Title: PE O-18:2_20:2

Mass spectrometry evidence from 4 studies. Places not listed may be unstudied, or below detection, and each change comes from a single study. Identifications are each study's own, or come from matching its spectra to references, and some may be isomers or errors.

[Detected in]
• tongue (Homo sapiens); 1 study
• brain (Mus musculus); 1 study
• ear skin (Mus musculus); 1 study
• mPDAC1 cells (Mus musculus); 1 study
• pancreatic cancer cells (Mus musculus); 1 study
• optic chiasm (Xenopus laevis); 1 study
• optic tectum (Xenopus laevis); 1 study

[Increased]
• lipid-depleted vs lipid-replete serum, in RPMI, in KrasG12D; Trp53-null mouse pancreatic ductal adenocarcinoma cells (mPDAC1) cultured in RPMI-1640: 2.6-fold (n=3)